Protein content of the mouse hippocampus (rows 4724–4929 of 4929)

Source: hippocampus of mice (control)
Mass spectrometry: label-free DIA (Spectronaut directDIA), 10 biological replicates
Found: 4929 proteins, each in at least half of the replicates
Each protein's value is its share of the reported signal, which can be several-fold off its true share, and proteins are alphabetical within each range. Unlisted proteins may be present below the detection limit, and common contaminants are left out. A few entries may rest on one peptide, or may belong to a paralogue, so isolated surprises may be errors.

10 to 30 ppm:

A2m
Adarb1
Akap9
Anapc2
Ankle2
Ano8
Apbb1ip
Apc
Asph
Bicd2
Bltp1
Brd4
Cacna1c
Cavin2
Cbx6
Cdkn2aip
Chlsn
Cic
Cntnap4
Cog1
Col6a1
Commd8
Crebbp
Cul9
Custos
Cyp4f3/Cyp4f14
Ddx20
Dock11
Dop1b
Dtnb
Dynlt1
Egfr
Enpp2
Ephb6
Esam
Etnppl
Fgfr3
Garnl3
Gbp2
Gbp3
Gcc2
Git2
Glmn
Golga4
Grik3
Hcls1
Herc2
Hspa12b
Hspa14
Ifit1
Igf2r
Ints4
Irf2bp2
Itih4
Itpk1
Iws1
Jcad
Kank4
Kcnj4
Kif21b
Lama1
Lgals3
Lrp1b
Ltn1
Lyz2
Map3k4
Mapk8ip1
Mcf2l
Mettl13
Miga1
Minpp1
Mrps9
N4bp3
Nacad
Nf2
Niban2
Nub1
Nup188
Nup50
Orm1
P2ry12
Pald1
Papss2
Pcif1
Pds5a
Phf14
Pik3cb
Plaat3
Plg
Plpp1
Polr2m
Pom121
Prcp
Prelp
Prex2
Ptpn6
Pum2
Rasgrp1
Rnaset2
Rnf157
Rnf20
Rngtt
Rpgr
Rps6ka1
Rps6kc1
Rrp1
Rtkn
Rwdd2a
Safb2
Scrib
Sharpin
Sin3a
Smarcal1
Smarcc1
Smg1
Sod3
Sowaha
Specc1l
Srgap1
Stox2
Szrd1
Tacc2
Tbr1
Tcof1
Tdrd3
Tmem175
Tpmt
Ttc3
Tyro3
Ube2e2
Vezt
Vwf
Wdr33
Wdr6
Xab2
Xdh
Zfpl1
Zfyve19
Zfyve27
Znf532

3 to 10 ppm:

Abca1
Aqr
Arl2bp
Bod1l
Casc3
Cfap410
Cfb
Chd5
Cibar1
Dennd4b
Dnmt1
Dock2
Dzip3
Eloa
Erbb4
Gh1
Gtf3c5
H2-D1
H2-K1
Heph
Igf1r
Igfbp7
Iigp1
Itpr2
Jagn1
Kank2
Lgals3bp
Mms19
Mt3
Mxra7
Myh1
N4bp1
Pelp1
Phip
Ppfibp2
Prpf40b
Q8K207, Uncharacterized protein C1orf21 homolog
Rnf112
Rnf213
Saa1
Satb1/Satb2
Sipa1l2
Spats2
Srfbp1
Stk16
Sumo3
Sun1
Synpo2
Terf2ip
Tgs1
Tubgcp4
Unc80
Unk
Usp45
Wwc2
Xrcc6
Zcchc8
Znf385a
Znf598

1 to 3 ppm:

Eml6
Hook1
Mdm4
Mepce
Slit2
Tlk1
Vwa5b1